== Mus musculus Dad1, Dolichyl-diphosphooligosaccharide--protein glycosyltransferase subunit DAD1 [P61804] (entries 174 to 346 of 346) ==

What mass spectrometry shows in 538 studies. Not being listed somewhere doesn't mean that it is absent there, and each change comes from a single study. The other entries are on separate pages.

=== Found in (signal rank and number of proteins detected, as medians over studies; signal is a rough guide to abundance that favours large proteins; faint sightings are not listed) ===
• colon (Mus musculus with Citrobacter rodentium): no. 1700 of 4700 (1 study)
• immortalized bone marrow-derived macrophages: no. 2000 of 6300 (1 study)
• gastric epithelial cells: no. 1600 of 4400 (1 study)
• back skin dermis: no. 1100 of 1900 (1 study)
• cortical thymic epithelial cells: no. 1400 of 2900 (1 study)
• forepaw: no. 1500 of 3500 (1 study)
• full-grown oocytes: no. 1500 of 3400 (1 study)
• tibialis anterior muscle: no. 1300 of 2500 (2 studies, 1100 to 1400)
• hypothalamus: no. 2000 of 6300 (5 studies, 650 to 2700)
• somites: no. 2200 of 7500 (1 study)
• naive CD4+ T cells: no. 1600 of 3800 (3 studies, 1200 to 1800)
• primary myoblasts: no. 1800 of 5000 (2 studies, 1400 to 2300)
• brown adipose tissue: no. 1800 of 4600 (9 studies, middle half 1600 to 1900)
• mesangial cells: no. 1500 of 3500 (1 study)
• right ventricle: no. 1800 of 4900 (1 study)
• anterior presomitic mesoderm: no. 2300 of 7500 (1 study)
• skeletal muscle fibers: no. 1100 of 1800 (1 study)
• spermatogonia: no. 2300 of 7300 (1 study)
• triceps brachii muscle: no. 1200 of 2000 (1 study)
• posterior presomitic mesoderm: no. 2300 of 7400 (1 study)
• RAW264.7 cells (Mus musculus with Streptococcus suis): no. 1400 of 2800 (1 study)
• retina: no. 1900 of 4600 (8 studies, middle half 1100 to 2300)
• osteoclasts: no. 1600 of 3400 (1 study)
• Ba/F3 cells: no. 2000 of 4900 (3 studies, 1800 to 2700)
• glomerular endothelial cells: no. 1800 of 4000 (1 study)
• ear dermis: no. 1300 of 2000 (1 study)
• CD4+ T cells: no. 2400 of 7100 (6 studies, 720 to 4600)
• skin fibroblasts: no. 2200 of 5400 (1 study)
• heart: no. 2100 of 4800 (15 studies, middle half 1700 to 2900)
• Th17 cells: no. 2000 of 4600 (2 studies, 1700 to 2300)
• MPC3 cells: no. 1500 of 2500 (1 study)
• hippocampus: no. 2200 of 5400 (20 studies, middle half 1600 to 2900)
• gastruloids: no. 2100 of 5000 (1 study)
• cortex: no. 2200 of 5400 (2 studies, 1600 to 2900)
• lung neutrophils: no. 1900 of 4000 (2 studies, 1700 to 2200)
• fibroblasts: no. 2500 of 6400 (2 studies, 2100 to 2800)
• T cells: no. 2400 of 6100 (3 studies, 1500 to 4000)
• kidney (Mus musculus with Mouse kidney parvovirus): no. 1400 of 2100 (1 study)
• sublingual gland: no. 2000 of 3900 (1 study)
• synovial fluid cells: no. 1800 of 3100 (1 study)
• lens fiber cells: no. 1500 of 2300 (1 study)
• lens: no. 1800 of 3200 (1 study)
• brain: no. 2500 of 5900 (23 studies, middle half 1700 to 2900)
• T-cell blasts: no. 2100 of 4100 (1 study)
• soleus muscle: no. 2300 of 4900 (4 studies, 1900 to 3000)
• saliva: no. 1800 of 2700 (1 study)
• cortical astrocytes: no. 2700 of 6500 (1 study)
• BMA3.1A7 cells: no. 2500 of 5500 (1 study)
• naive CD8+ T cells: no. 2200 of 4300 (1 study)
• muscle stem cells: no. 2700 of 5900 (2 studies, 1300 to 4000)
• dentate gyrus granule cell layer: no. 2100 of 3700 (1 study)
• lung tumor: no. 2500 of 5000 (2 studies)
• B cells: no. 2400 of 4700 (2 studies, 1500 to 3400)
• cecum: no. 2300 of 4200 (1 study)
• submandibular gland: no. 2300 of 3900 (1 study)
• N9 microglia: no. 3000 of 6300 (1 study)
• midbrain: no. 2700 of 5100 (1 study)
• cortico-hippocampal neurons: no. 2400 of 3800 (1 study)
• liver sinusoidal endothelial cells: no. 3100 of 6500 (1 study)
• B16-F10 cells: no. 3300 of 7400 (1 study)
• NSC-34 cells: no. 3100 of 6300 (1 study)
• spleen B cells: no. 3100 of 5900 (2 studies, 2900 to 3200)
• MH22a cells: no. 3200 of 6300 (1 study)
• activated splenocytes: no. 2900 of 5000 (1 study)
• hippocampal neurons: no. 3600 of 7300 (2 studies, 2000 to 5200)
• heart left ventricle: no. 3000 of 5000 (1 study)
• lung fibroblasts: no. 3600 of 7100 (1 study)
• podocytes: no. 3200 of 5500 (2 studies, 1500 to 4900)
• LLC cells: no. 3300 of 5500 (1 study)
• blood progenitor cells: no. 4000 of 8300 (1 study)
• hippocampal graft (Homo sapiens with Mus musculus): no. 3900 of 7600 (1 study)
• striatum: no. 3700 of 6700 (4 studies, 2700 to 5300)
• Th2 cells: no. 3800 of 7200 (2 studies, 3700 to 4000)
• glomeruli: no. 4500 of 9700 (1 study)
• spinal cord neural stem cells: no. 3400 of 5400 (1 study)
• colon epithelium (Mus musculus with Citrobacter rodentium): no. 3700 of 6300 (1 study)
• B16 cells: no. 3500 of 5600 (1 study)
• CGR8 cells: no. 3800 of 6000 (1 study)
• diaphragm: no. 3900 of 6100 (1 study)
• forebrain: no. 4700 of 7600 (1 study)
• thalamus: no. 5100 of 8800 (1 study)
• lymph node T cells: no. 4800 of 7000 (1 study)

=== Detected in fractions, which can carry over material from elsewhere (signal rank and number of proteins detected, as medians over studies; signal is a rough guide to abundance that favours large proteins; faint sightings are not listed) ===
• testis, extracellular vesicles: no. 19 of 500 (1 study)
• bone marrow, membranes: no. 280 of 8500 (1 study)
• brain microvessels, microvascular fragments: no. 290 of 9100 (1 study)
• pancreas, extracellular matrix-enriched fraction: no. 140 of 1200 (1 study)
• small intestinal epithelial cells, membranes: no. 370 of 6400 (1 study)
• mesothelial cells, membranes: no. 380 of 6000 (1 study)
• lung, extracellular vesicles: no. 380 of 2600 (1 study)
• Neuro-2a cells, soluble fraction: no. 270 of 1300 (1 study)
• splenic dendritic cells, intracellular compartment: no. 320 of 1500 (1 study)
• dental epithelium, nucleus: no. 400 of 2000 (1 study)
• liver, mitochondria: no. 480 of 2600 (2 studies, 340 to 620)
• brain, extracellular vesicles: no. 600 of 3700 (1 study)
• C2C12 cells, cytoplasm: no. 860 of 6900 (1 study)
• hepatic stellate cells, membranes: no. 660 of 3900 (1 study)
• cortical neuron soma, soma: no. 820 of 5800 (1 study)
• J774 macrophages, light membranes: no. 670 of 3100 (1 study)
• liver, cytoplasm: no. 990 of 6600 (1 study)
• brain, mitochondria: no. 540 of 1900 (1 study)
• gonadal white adipocytes, culture medium: no. 1100 of 6900 (1 study)
• embryonic stem cells, nucleus: no. 1100 of 6700 (1 study)
• liver, membranes: no. 840 of 3500 (1 study)
• stem cells, chromatin: no. 950 of 4300 (1 study)
• striatum, synaptic membranes: no. 710 of 2400 (1 study)
• pancreas, soluble fraction: no. 980 of 4000 (1 study)
• intestinal organoids, mitochondria: no. 800 of 2700 (1 study)
• C2C12 cells, nucleus: no. 1200 of 5800 (1 study)
• cortical neuron neurites, neurites: no. 1100 of 4500 (1 study)
• brown adipose tissue, mitochondria: no. 1200 of 4300 (1 study)
• hippocampus, synaptosomes: no. 1600 of 5600 (2 studies, 830 to 2400)

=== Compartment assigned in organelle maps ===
• endoplasmic reticulum: cortical neurons, primary neurons
• endoplasmic reticulum and golgi apparatus: E14TG2a cells

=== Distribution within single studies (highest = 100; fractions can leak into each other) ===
• liver 100, kidney 49, brain 30
• intestinal crypt (Paneth cell-enriched) 100, intestinal villus 77, intestinal smooth muscle 31
• 4-cell embryo 100, late 1-cell embryo 87, late 2-cell embryo 85, MII oocytes 85, down to blastocyst 47
• liver 100, kidney 60, brain 29
• stomach 100, large intestine 58, lung 56, liver 56, down to heart 9
• fractions of neural stem cells: nucleus 100, whole 48, cytosol 12
• retina 100, cone photoreceptors 32
• fractions of 4T1 cells: motile vesicles 100, blebbisomes 92, 2800 g pellet 75, large extracellular vesicles 24, down to small extracellular vesicles 1

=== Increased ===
• high-fat diet vs regular chow diet, 6 months [aorta of Ldlr-deficient mice]: 1.7-fold (n=4)
• activated vs naive [primary B cells from mouse lymph nodes]: 4.5-fold (n=3)
• anti-CD40 (40 h) vs naive [B cells purified from lymph nodes of adult C57BL/6 mice]: 1.7-fold (n=3)
• anti-CD40 + IL-4 (40 h) vs naive [B cells purified from lymph nodes of adult C57BL/6 mice]: 1.7-fold (n=3)
• anti-IgM (40 h) vs naive [B cells purified from lymph nodes of adult C57BL/6 mice]: 2.6-fold (n=3)
• anti-IgM + anti-CD40 (40 h) vs naive [B cells purified from lymph nodes of adult C57BL/6 mice]: 2.4-fold (n=3); this study has 2 more such comparisons
• L-carnitine vs none, both under mTOR inhibitor for 5 days [single pre-implantation mouse embryos]: quantified only in 5 d mTORi + carnitine (n=4)
• CD3/CD28 activation for 24 h vs non-stimulated, empty vector [primary CD4+ T cells from mice transduced with an empty vector]: 1.5-fold (n=4)
• CYLD-deficient vs wild-type, day 3 of reprogramming [mouse embryonic fibroblasts and early iPSC colonies during reprogramming with Yamanaka factors]: 1.8-fold (n=3)
• CYLD-deficient vs wild-type, day 4 of reprogramming [mouse embryonic fibroblasts and early iPSC colonies during reprogramming with Yamanaka factors]: 1.6-fold (n=3)
• day 4 neutrophils vs day 0 progenitors, control cells [neutrophils differentiated from mouse Hoxb8 cells for 4 days vs mouse Hoxb8 cell-derived progenitors, before differentiation]: 1.8-fold (n=3)
• postnatal day 30 vs postnatal day 1, wild type [whole lenses of postnatal day 30 C57BL/6J mice vs whole lenses of postnatal day 1 C57BL/6J mice]: 1.9-fold (n=3)
• CDAHFD vs regular chow [liver of mice]: 1.5-fold (n=6)
• with gut microbiota vs germ-free, both fed high oleic safflower oil diet [liver of mice]: 1.8-fold (n=5)
• bleomycin vs saline, in Vcan heterozygous mice [lung tissue of mice]: 1.5-fold (n=3)
• IL-4 and IL-33 vs untreated [cultured primary mouse mast cells]: 1.8-fold (n=4)
• IgE, IL-4 and IL-33 vs untreated [cultured primary mouse mast cells]: 2.6-fold (n=4)
• 24 h 2D culture of primary hepatocytes vs whole liver [primary hepatocytes isolated from liver of adult male C57BL/6NTac mice and 2D-cultured vs liver of adult male C57BL/6NTac mice]: 3.5-fold (n=8)
• IFN-γ activation vs resting [phagosomes isolated from RAW264.7 mouse macrophages]: 3.9-fold (n=3)
• zygotene vs leptotene spermatocytes [sorted male germ cells from mouse testis]: 2.6-fold (n=3)
• early diplotene vs late pachytene spermatocytes [sorted male germ cells from mouse testis]: 1.6-fold (n=3)

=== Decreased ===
• 8-cell embryo vs 4-cell embryo [mouse oocytes and preimplantation embryos]: 1.6-fold (n=3)
• LPS + IL-4 stimulation vs naive [primary B cells from mouse lymph nodes, activated in culture]: 2.9-fold (n=3)
• FOXO inhibitor vs none, both with L-carnitine under mTOR inhibitor for 5 days [single pre-implantation mouse embryos]: quantified only in 5 d mTORi + carnitine (n=5)
• 4 weeks vs 1 week of age [brain of C57BL/6J mice]: 1.8-fold (n=9)
• FOXK1 overexpression vs empty vector, both activated with CD3/CD28 for 48 h [primary CD4+ T cells from mice transduced with a Foxk1 vector vs primary CD4+ T cells from mice transduced with an empty vector]: 2-fold (n=4)
• day 3 vs day 0 of reprogramming, wild-type [mouse embryonic fibroblasts and early iPSC colonies during reprogramming with Yamanaka factors]: 2.2-fold (n=3)
• 1.5 mM IMT (48 h) vs untreated control [mouse embryonic fibroblasts]: 1.7-fold (n=4)
• high-fat diet in low responders vs control diet [visceral white adipose tissue of adult male C57BL/6 mice]: 1.6-fold (n=6)

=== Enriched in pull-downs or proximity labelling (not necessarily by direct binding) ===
• UV cross-linked vs non-cross-linked, wild type [RNA-bound peptides from brain cells of 12-week-old wild-type and R6/2 Huntington's disease model mice]: 14-fold (n=5)
• UV cross-linked vs non-cross-linked, R6/2 model [RNA-bound peptides from brain cells of 12-week-old wild-type and R6/2 Huntington's disease model mice]: quantified only in HD UV (n=5)
• photocatalyst CAT-S labeling vs no-catalyst control [streptavidin pull-downs of mitochondrial proximity-labeled proteins from dissociated kidney cells of healthy C57BL/6 mice]: 2.6-fold (n=3)
• GFP-liprin-α1 pull-down vs GFP alone, basal glucose [anti-GFP pull-downs from mouse MIN6 cells expressing GFP-liprin-α1 vs anti-GFP pull-downs from mouse MIN6 cells expressing GFP]: quantified only in Liprin basal (n=3)
• B2 SINE 3' fragment RNA pull-down vs biotin-only pull-down [sciatic nerve axoplasm of mice, pulled down with biotinylated RNA]: 2.4-fold (n=3)

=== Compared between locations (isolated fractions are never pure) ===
• big EVs vs small EVs [Mus musculus 4T1 cells]: quantified only in big EVs (n=3)
• MoVes vs small EVs [extracellular vesicles from mouse 4T1 breast cancer cells]: 69-fold higher (n=3)
• MoVes vs large EVs [extracellular vesicles from mouse 4T1 breast cancer cells]: 3.4-fold higher (n=3)
• brain capillary fraction vs whole brain lysate [Mus musculus]: 3.1-fold higher (n=4)
• GFP-positive interneurons vs GFP-negative cells, both sham [Mus musculus]: 1.7-fold lower (n=6)
• BFP-positive vs reporter-negative cells [FACS-sorted cells from mouse embryonic stem cell-derived gastruloids]: 1.5-fold lower (n=3)
• crypt region (Paneth cell-enriched) vs smooth muscle [laser-capture microdissected regions of mouse small intestine]: 3.4-fold higher (n=3)
• kidney vs brain [Mus musculus]: 1.6-fold higher (n=2)
• kidney vs brain [Mus musculus]: 2-fold higher (n=2)
• kidney vs liver, ZT4 [Mus musculus nuclear extract]: 2.9-fold lower (n=3)
• kidney vs liver, ZT7 [Mus musculus nuclear extract]: 6.7-fold lower (n=3)
• liver vs brain [Mus musculus]: 3.3-fold higher (n=2)
• liver vs brain [Mus musculus]: 3.4-fold higher (n=2)
• lung vs liver [Mus musculus membranes]: 3.7-fold higher (n=3)
• lung vs liver, ZT7 [Mus musculus nuclear extract]: 2.9-fold lower (n=3)
• nucleus vs whole cell input [mouse neural stem cells]: 1.9-fold higher (n=4)
• nucleus vs cytosol [mouse neural stem cells]: 7.3-fold higher (n=4)
• exosomes vs parental cell lysate [Mus musculus T-cell blasts]: quantified only in CD8 T cells (n=3)